# Proteome of Prevotella bryantii B14 cells grown anaerobically without monensin (rows 1–363 of 1089)

Prevotella bryantii B14 is a Gram-negative rumen bacterium of the Bacteroidetes that ferments sugars and polysaccharides. Here it was grown anaerobically at 39 °C in a medium with glucose, maltose and cellobiose, and harvested after 9 h. These cultures serve as the untreated control in a study of monensin, a cation ionophore fed to cattle. They received only the ethanol solvent used to dissolve the drug. Whole-cell proteins were separated by SDS-PAGE, digested in-gel and quantified label-free.

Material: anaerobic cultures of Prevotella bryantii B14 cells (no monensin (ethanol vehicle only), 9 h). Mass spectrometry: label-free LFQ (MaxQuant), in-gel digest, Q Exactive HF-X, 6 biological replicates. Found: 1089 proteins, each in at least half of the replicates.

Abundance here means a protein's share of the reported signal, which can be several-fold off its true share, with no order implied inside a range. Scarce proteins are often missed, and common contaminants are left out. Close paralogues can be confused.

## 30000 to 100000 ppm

| Gene | Protein |
| --- | --- |
| gap | Glyceraldehyde-3-phosphate dehydrogenase |
| htrA | Probable periplasmic serine endoprotease DegP-like |
| PBR_0332 | Outer membrane protein |
| PBR_0668 | Putative lipoprotein |
| PBR_2501 | Putative immunoreactive 43 kDa antigen PG32 |
| pckA | Phosphoenolpyruvate carboxykinase (ATP) |

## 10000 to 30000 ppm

| Symbol | Protein |
| --- | --- |
| PBR_0001 | Putative RagA protein |
| PBR_0331 | Outer membrane protein |
| PBR_1316 | 2-dehydro-3-deoxygluconokinase |
| PBR_1963 | Major outer membrane protein OmpA |
| PBR_1964 | Putative lipoprotein |
| pepO | Endopeptidase PepO |
| pgi | Glucose-6-phosphate isomerase |
| tpiA_2 | Triosephosphate isomerase |

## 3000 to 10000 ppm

| Symbol | Name |
| --- | --- |
| A0A1H9DGH7 |  |
| A0A1H9JYE1 |  |
| deoC | Deoxyribose-phosphate aldolase |
| dnaK | Chaperone protein DnaK |
| eno | Enolase |
| fabF | 3-oxoacyl-[acyl-carrier-protein] synthase 2 |
| fba | Fructose-1,6-bisphosphate aldolase, class II |
| fklB | Peptidyl-prolyl cis-trans isomerase |
| galK | Galactokinase |
| groL | Chaperonin GroEL |
| groS | Co-chaperonin GroES |
| hsp20 | Small heat shock protein |
| ilvE | Branched-chain-amino-acid aminotransferase |
| mdh | Malate dehydrogenase |
| metK | S-adenosylmethionine synthase |
| nifJ | Pyruvate:ferredoxin (Flavodoxin) oxidoreductase |
| PBR_0035 | Dipeptidyl-peptidase |
| PBR_0117 | Peptidase family M49 |
| PBR_0146 | Uncharacterized protein |
| PBR_0173 | Uncharacterized protein |
| PBR_0312 | Purine nucleoside phosphorylase |
| PBR_0329 | Type IV secretion system putative lipoprotein virB7 |
| PBR_0330 | Outer membrane protein |
| PBR_0338 | Putative glycosyl hydrolase, family 13 |
| PBR_0350 | OmpA family protein |
| PBR_0352 | Exo-1,4-beta glucosidase |
| PBR_0432 | Peptidase, M16 family |
| PBR_0535 | Putative outer membrane protein |
| PBR_0538 | BNR/Asp-box repeat domain protein |
| PBR_0550 | Peptidyl-prolyl cis-trans isomerase |
| PBR_0667 | Uncharacterized protein |
| PBR_1095 | Putative lipoprotein |
| PBR_1107 | TPR domain protein |
| PBR_1208 | Peptidase, M16 family |
| PBR_1296 | Rubredoxin/rubrerythrin |
| PBR_1365 | Putative lipoprotein |
| PBR_1499 | Putative lipoprotein |
| PBR_1563 | TonB-dependent receptor |
| PBR_1730 | Uncharacterized protein |
| PBR_1847 | Putative lipoprotein |
| PBR_1849 | Uncharacterized protein |
| PBR_1916 | Putative tetratricopeptide repeat domain protein |
| PBR_1938 | Putative lipoprotein |
| PBR_1942 | Immunogenic 23 kDa lipoprotein PG3 |
| PBR_2058 | Putative immunoreactive 42kD antigen PG33 |
| PBR_2093 | Glutamate dehydrogenase |
| PBR_2392 | Putative SusD/RagB family protein |
| PBR_2420 | Putative polysaccharide biosynthesis protein |
| PBR_2474 | Flavodoxin |
| PBR_2624 | Uncharacterized protein |
| PBR_2836 | Uncharacterized protein |
| pgk | Phosphoglycerate kinase |
| ppdK | Pyruvate, phosphate dikinase |
| purH_1 | Phosphoribosylaminoimidazolecarboxamide formyltransferase/IMP cyclohydrolase |
| sacC | Fructan beta-(2,6)-fructosidase |
| susB | Alpha-glucosidase |
| tuf | Elongation factor Tu |
| udp | Uridine phosphorylase |

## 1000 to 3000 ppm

| Symbol | Description |
| --- | --- |
| A0A1H9JXW6 |  |
| A0A1H9JY91 |  |
| A0A1H9JYJ0 |  |
| acd | Acyl-CoA dehydrogenase family protein |
| ackA | Acetate kinase |
| araA | L-arabinose isomerase |
| atpA_1 | ATP synthase subunit alpha |
| atpD | ATP synthase subunit beta |
| cysK | Cysteine synthase |
| dcp | Peptidyl-dipeptidase Dcp |
| ddl | D-alanine--D-alanine ligase |
| fabD | Malonyl CoA-acyl carrier protein transacylase |
| fabG | 3-oxoacyl-[acyl-carrier-protein] reductase |
| frdB | Fumarate reductase, iron-sulfur protein |
| frr | Ribosome-recycling factor |
| fusA | Elongation factor G |
| glcK | Glucokinase |
| gpmI | 2,3-bisphosphoglycerate-independent phosphoglycerate mutase |
| hemL | Glutamate-1-semialdehyde 2,1-aminomutase |
| hpt | Hypoxanthine phosphoribosyltransferase |
| malP | Maltodextrin phosphorylase |
| mmdC | Methylmalonyl-CoA decarboxylase, gamma subunit |
| ompH_1 | Cationic outer membrane protein OmpH |
| panB | 3-methyl-2-oxobutanoate hydroxymethyltransferase |
| PBR_0012 | Carboxy-processing protease |
| PBR_0059 | succinate dehydrogenase |
| PBR_0176 | Uncharacterized protein |
| PBR_0283 | TonB-dependent receptor |
| PBR_0309 | Exo-poly-alpha-D-galacturonosidase |
| PBR_0354 | Sialic acid-specific 9-O-acetylesterase |
| PBR_0363 | TonB-dependent receptor, plug |
| PBR_0366 | Putative polygalacturonase |
| PBR_0434 | Uncharacterized protein |
| PBR_0437 | Putative membrane protein |
| PBR_0438 | TonB-dependent siderophore receptor |
| PBR_0492 | OmpA-like domain-containing protein |
| PBR_0522 | Outer membrane efflux protein |
| PBR_0549 | Peptidyl-prolyl cis-trans isomerase |
| PBR_0605 | Putative RagB/SusD domain protein |
| PBR_0606 | Outer membrane protein |
| PBR_0630 | Putative outer membrane protein |
| PBR_0669 | Thiol oxidoreductase |
| PBR_0769 | L-fucose isomerase-like protein |
| PBR_0795 | Putative alkaline phosphatase |
| PBR_0800 | Outer membrane protein beta-barrel domain-containing protein |
| PBR_0909 | Alpha-2-macroglobulin family N-region |
| PBR_1047 | Putative lipoprotein |
| PBR_1101 | Aminotransferase |
| PBR_1214 | Peptidyl-prolyl cis-trans isomerase |
| PBR_1279 | Putative flavin reductase domain protein |
| PBR_1301 | O-acetylhomoserine (Thiol)-lyase |
| PBR_1315 | Keto-hydroxyglutarate-aldolase/keto-deoxy-phosphogluconate aldolase |
| PBR_1471 | Outer membrane lipoprotein carrier protein LolA |
| PBR_1494 | Uncharacterized protein |
| PBR_1659 | Putative nitroreductase family protein |
| PBR_1678 | Multidrug resistance protein, FusA/NodT family |
| PBR_1719 | 3-oxoacyl-[acyl-carrier-protein] synthase 1 |
| PBR_1723 | Beta-galactosidase |
| PBR_1733 | RagB/SusD domain protein |
| PBR_1734 | TonB-dependent receptor, plug |
| PBR_1759 | Meso-diaminopimelate D-dehydrogenase |
| PBR_1776 | Aldose 1-epimerase family protein |
| PBR_1848 | Putative lipoprotein |
| PBR_1868 | Putative polysaccharide biosynthesis protein |
| PBR_1929 | DUF4301 domain-containing protein |
| PBR_1955 | UPF0210 protein PBR_1955 |
| PBR_1993 | Uncharacterized protein |
| PBR_1994 | D-isomer specific 2-hydroxyacid dehydrogenase, catalytic domain protein |
| PBR_2039 | Dipeptidase |
| PBR_2165 | Nucleic acid-binding domain protein |
| PBR_2166 | OmpA-related protein |
| PBR_2217 | OprO/OprP family protein |
| PBR_2302 | Outer membrane protein transport protein (Ompp1/fadl/todx) |
| PBR_2304 | Outer membrane protein beta-barrel domain-containing protein |
| PBR_2390 | Putative membrane protein |
| PBR_2418 | Putative polysaccharide biosynthesis protein |
| PBR_2477 | Uncharacterized protein |
| PBR_2509 | Aminopeptidase |
| PBR_2594 | Small ribosomal subunit protein bS1 |
| PBR_2627 | Outer membrane protein beta-barrel domain-containing protein |
| PBR_2748 | YqeY family protein |
| PBR_2786 | Outer membrane protein beta-barrel domain-containing protein |
| PBR_2815 | Peptidyl-prolyl cis-trans isomerase family protein |
| PBR_2839 | Uncharacterized protein |
| PBR_2849 | Dipeptidyl peptidase IV |
| PBR_2866 | Putative tetratricopeptide repeat domain protein |
| pepC | Aminopeptidase |
| pepD | Cytosol non-specific dipeptidase |
| pepP | Xaa-Pro aminopeptidase |
| pepT | Peptidase T |
| pflB | Formate acetyltransferase |
| pnp | Polyribonucleotide nucleotidyltransferase |
| pta | Phosphate acetyltransferase |
| purM | Phosphoribosylformylglycinamidine cyclo-ligase |
| pyrF | Orotidine 5'-phosphate decarboxylase |
| rfbC_1 | dTDP-4-dehydrorhamnose 3,5-epimerase |
| ribB | 3,4-dihydroxy-2-butanone 4-phosphate synthase |
| rplE | Large ribosomal subunit protein uL5 |
| rplF | Large ribosomal subunit protein uL6 |
| rplI | Large ribosomal subunit protein bL9 |
| rpoA | DNA-directed RNA polymerase subunit alpha |
| rpoC | DNA-directed RNA polymerase subunit beta' |
| rpsB | Small ribosomal subunit protein uS2 |
| rpsD | Small ribosomal subunit protein uS4 |
| rpsG | Small ribosomal subunit protein uS7 |
| rpsP | Small ribosomal subunit protein bS16 |
| serC | Phosphoserine aminotransferase |
| thiJ | ThiJ/PfpI family protein |
| tig | Trigger factor |
| tkt | transketolase |
| tsf | Elongation factor Ts |
| uxaC | Uronate isomerase |

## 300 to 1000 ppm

| Gene name | Description |
| --- | --- |
| A0A1H8YRV1 |  |
| A0A1H9EJX9 |  |
| A0A1H9FI60 |  |
| A0A1H9JYZ2 |  |
| adk | Adenylate kinase |
| alaS | Alanine--tRNA ligase |
| aspS | Aspartate--tRNA ligase |
| carB | Carbamoyl-phosphate synthase, large subunit |
| cdd | Cytidine deaminase |
| clpB | Chaperone protein ClpB |
| ctp | Carboxyl-protease |
| dacB | D-alanyl-D-alanine carboxypeptidase/D-alanyl-D-alanine-endopeptidase |
| dapA | 4-hydroxy-tetrahydrodipicolinate synthase |
| def | Peptide deformylase |
| dnaN | Beta sliding clamp |
| dut | Deoxyuridine 5'-triphosphate nucleotidohydrolase |
| efp | Elongation factor P |
| etfA | Electron transfer flavoprotein, alpha subunit |
| etfB | Protein FixA |
| ftsH | ATP-dependent zinc metalloprotease FtsH |
| galE | UDP-glucose 4-epimerase |
| gldK | GldK |
| glnA | Glutamate--ammonia ligase |
| glnS | Glutamine--tRNA ligase |
| gltX | Glutamate--tRNA ligase |
| glyS | Glycine--tRNA ligase |
| grpE | Protein GrpE |
| guaB | Inosine-5'-monophosphate dehydrogenase |
| hemB | Delta-aminolevulinic acid dehydratase |
| ileS | Isoleucine--tRNA ligase |
| kduI | 4-deoxy-L-threo-5-hexosulose-uronate ketol-isomerase |
| luxS | S-ribosylhomocysteine lyase |
| lysA | Diaminopimelate decarboxylase |
| lysC | Aspartokinase |
| lysS | Lysine--tRNA ligase |
| moxR | ATPase, MoxR family |
| mtrC | Multidrug resistance protein, AcrA/AcrE family |
| nqrA | Na(+)-translocating NADH-quinone reductase subunit A |
| nuoCD | NADH dehydrogenase I, d subunit |
| nusA | Transcription termination/antitermination protein NusA |
| ompH_2 | Cationic outer membrane protein OmpH |
| PBR_0088 | DUF3108 domain-containing protein |
| PBR_0102 | RagB/SusD domain protein |
| PBR_0103 | Putative membrane protein |
| PBR_0131 | Putative cation efflux system protein CzcC |
| PBR_0147 | Uncharacterized protein |
| PBR_0165 | DUF4468 domain-containing protein |
| PBR_0178 | GAF domain protein |
| PBR_0284 | SusD/RagB family protein |
| PBR_0299 | Putative outer membrane receptor |
| PBR_0364 | Putative lipoprotein |
| PBR_0365 | Putative lipoprotein |
| PBR_0479 | Uncharacterized protein |
| PBR_0518 | Porin |
| PBR_0546 | Outer membrane protein beta-barrel domain-containing protein |
| PBR_0604 | Putative fibronectin, type III domain protein |
| PBR_0609 | Glycoside hydrolase, family 28 |
| PBR_0721 | DUF4923 domain-containing protein |
| PBR_0735 | Membrane-bound lytic murein transglycosylase D |
| PBR_0759 | Methionine gamma-lyase (L-methioninase) |
| PBR_0787 | Glycosyl hydrolase, family 2 |
| PBR_0857 | YARHG domain-containing protein |
| PBR_0987 | Hydrolase of alpha-beta family |
| PBR_0995 | Uncharacterized protein |
| PBR_1042 | Uncharacterized protein |
| PBR_1048 | Cytosol non-specific dipeptidase |
| PBR_1050 | Chaperone protein HtpG |
| PBR_1060 | Altronate oxidoreductase |
| PBR_1092 | Putative TonB-dependent outer membrane receptor protein |
| PBR_1093 | Putative lipoprotein |
| PBR_1102 | MotA/TolQ/ExbB proton channel family protein |
| PBR_1103 | Biopolymer transport protein, ExbD/TolR family |
| PBR_1105 | Putative TonB protein |
| PBR_1238 | Putative lipoprotein |
| PBR_1253 | TonB-linked outer membrane receptor P92 |
| PBR_1255 | Outer membrane protein transport protein (Ompp1/fadl/todx) |
| PBR_1268 | 3-deoxy-D-manno-octulosonate 8-phosphate phosphatase, YrbI family |
| PBR_1308 | Outer membrane protein beta-barrel domain-containing protein |
| PBR_1362 | Tetratricopeptide repeat protein |
| PBR_1467 | Thioredoxin family protein |
| PBR_1468 | Uncharacterized protein |
| PBR_1633 | HYDIN/VesB/CFA65-like Ig-like domain-containing protein |
| PBR_1656 | Aspartyl protease |
| PBR_1702 | Transcriptional regulator, MerR family |
| PBR_1703 | Flavodoxin-like fold domain-containing protein |
| PBR_1705 | Carbohydrate-binding domain-containing protein |
| PBR_1709 | Uncharacterized protein |
| PBR_1712 | Uncharacterized protein |
| PBR_1713 | Putative L-asparaginase |
| PBR_1745 | Lipolytic enzyme, G-D-S-L family |
| PBR_1779 | M18 family aminopeptidase |
| PBR_1803 | Outer membrane protein beta-barrel domain-containing protein |
| PBR_1814 | Putative alkyl hydroperoxide reductase/ Thiol specific antioxidant/ Mal allergen |
| PBR_1818 | Putative oxaloacetate decarboxylase |
| PBR_1820 | LPS-assembly protein LptD central domain-containing protein |
| PBR_1829 | Uncharacterized protein |
| PBR_1850 | Endonuclease/exonuclease/phosphatase family protein |
| PBR_1855 | Uncharacterized protein |
| PBR_1895 | Porphyromonas-type peptidyl-arginine deiminase superfamily |
| PBR_1932 | Propionyl-CoA carboxylase beta chain |
| PBR_1937 | starch synthase |
| PBR_1957 | Putative lipoprotein |
| PBR_1965 | beta-galactosidase |
| PBR_1985 | Endoglucanase E |
| PBR_1997 | Putative tetratricopeptide repeat domain protein |
| PBR_2001 | Dipeptidyl-peptidase IV |
| PBR_2029 | Uncharacterized protein |
| PBR_2034 | Putative outer membrane efflux protein |
| PBR_2044 | Putative DnaK suppressor protein |
| PBR_2219 | Uncharacterized protein |
| PBR_2222 | Prolyl oligopeptidase family protein |
| PBR_2310 | DUF2795 domain-containing protein |
| PBR_2360 | Putative tetratricopeptide repeat domain protein |
| PBR_2363 | Uncharacterized protein |
| PBR_2389 | Putative lipoprotein |
| PBR_2400 | TonB-dependent outer membrane receptor |
| PBR_2406 | Putative fructokinase |
| PBR_2478 | NifU homolog involved in Fe-S cluster formation |
| PBR_2486 | Uncharacterized protein |
| PBR_2496 | non-reducing end alpha-L-arabinofuranosidase |
| PBR_2553 | Aldose 1-epimerase |
| PBR_2581 | Uncharacterized protein |
| PBR_2596 | Tetratricopeptide repeat domain protein |
| PBR_2602 | Uncharacterized protein |
| PBR_2610 | Fibronectin type III domain protein |
| PBR_2796 | Putative endoribonuclease L-PSP |
| PBR_2816 | Ppic-type ppiase domain protein |
| PBR_2891 | DNA-binding protein, HU family |
| PBR_2906 | Putative cationic outer membrane protein OmpH |
| pdxS | Pyridoxal 5'-phosphate synthase subunit PdxS |
| pep | prolyl oligopeptidase |
| pfkA | ATP-dependent 6-phosphofructokinase |
| pgm | Phosphomannomutase |
| pheS | Phenylalanine--tRNA ligase alpha subunit |
| ponA_2 | Penicillin-binding protein 1 |
| proS | Proline--tRNA ligase |
| prsA | Ribose-phosphate pyrophosphokinase |
| pulA | Pullulanase, type I |
| purA | Adenylosuccinate synthetase |
| purC | Phosphoribosylaminoimidazole-succinocarboxamide synthase |
| purD | Phosphoribosylamine--glycine ligase |
| purH_2 | Phosphoribosylaminoimidazolecarboxamide formyltransferase/IMP cyclohydrolase |
| purL | Phosphoribosylformylglycinamidine synthase |
| pyrD | Dihydroorotate dehydrogenase |
| pyrDII | Dihydroorotate dehydrogenase B (NAD(+)), electron transfer subunit |
| pyrE | Orotate phosphoribosyltransferase |
| raiA | Ribosomal subunit interface protein |
| ribE | Riboflavin synthase |
| ribH | 6,7-dimethyl-8-ribityllumazine synthase |
| rpiB | Ribose-5-phosphate isomerase B |
| rplB | Large ribosomal subunit protein uL2 |
| rplC | Large ribosomal subunit protein uL3 |
| rplD | Large ribosomal subunit protein uL4 |
| rplM | Large ribosomal subunit protein uL13 |
| rplO | Large ribosomal subunit protein uL15 |
| rplQ | Large ribosomal subunit protein bL17 |
| rplR | Large ribosomal subunit protein uL18 |
| rplU | Large ribosomal subunit protein bL21 |
| rplV | Large ribosomal subunit protein uL22 |
| rplX | Large ribosomal subunit protein uL24 |
| rplY | Large ribosomal subunit protein bL25 |
| rpmC | Large ribosomal subunit protein uL29 |
| rpmE | Large ribosomal subunit protein bL31B |
| rprY | DNA-binding response regulator RprY |
| rpsC | Small ribosomal subunit protein uS3 |
| rpsE | Small ribosomal subunit protein uS5 |
| rpsH | Small ribosomal subunit protein uS8 |
| rpsI | Small ribosomal subunit protein uS9 |
| rpsJ | Small ribosomal subunit protein uS10 |
| rpsM | Small ribosomal subunit protein uS13 |
| rumA | 23S rRNA (Uracil-5-)-methyltransferase RumA |
| secA | Protein translocase subunit SecA |
| secD | Multifunctional fusion protein |
| serS | Serine--tRNA ligase |
| thrS | Threonine--tRNA ligase |
| trpS | Tryptophan--tRNA ligase |
| trx | Thioredoxin |
| yfiO | Outer membrane assembly lipoprotein YfiO |
| yngK | YngK protein |

Outer-membrane proteins and lipoproteins rank highest, including a homolog of the Porphyromonas immunoreactive antigen PG32, OmpA-family proteins, RagA and SusD/RagB starch-utilization proteins and TonB-dependent receptors. This reflects the prominent polysaccharide-binding outer envelope typical of Bacteroidetes. Glycolytic enzymes (glyceraldehyde-3-phosphate dehydrogenase, triosephosphate isomerase, glucose-6-phosphate isomerase, aldolase, enolase) rank high alongside phosphoenolpyruvate carboxykinase and pyruvate, phosphate dikinase, consistent with sugar fermentation through phosphoenolpyruvate carboxylation toward succinate.